# VC_A0658 Methyl-accepting chemotaxis protein, Vibrio cholerae [Q9KLT3]

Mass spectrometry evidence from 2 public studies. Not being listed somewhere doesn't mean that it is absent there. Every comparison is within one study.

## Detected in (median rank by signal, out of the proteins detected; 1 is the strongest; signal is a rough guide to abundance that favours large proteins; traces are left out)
cultured cells — rank 1100 of 2200 (1 study)

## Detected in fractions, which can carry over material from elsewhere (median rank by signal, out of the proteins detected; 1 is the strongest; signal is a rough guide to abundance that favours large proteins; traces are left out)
cultured cells, membranes — rank 370 of 1700 (1 study)

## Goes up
Vibrio cholerae cells; rpoN knockout vs wild type: 1.8-fold (n=4)
Vibrio cholerae cells; luxO knockout vs wild type: 1.6-fold (n=4)
Vibrio cholerae N16961 cells; hapR complemented vs parent strain: 1.3-fold (n=4)

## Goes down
Vibrio cholerae cells; luxO and hapR double knockout vs luxO knockout: 1.5-fold (n=4)